**Neurospora crassa NCU02610 (Dynein light chain)**

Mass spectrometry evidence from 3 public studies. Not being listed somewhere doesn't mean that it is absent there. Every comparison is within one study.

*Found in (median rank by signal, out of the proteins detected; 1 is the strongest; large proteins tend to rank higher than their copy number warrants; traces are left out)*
cultured cells	rank 1200 of 3200 (2 studies, 1000 to 1300)
conidia	rank 1400 of 3600 (1 study)
mycelium	rank 1600 of 3600 (1 study)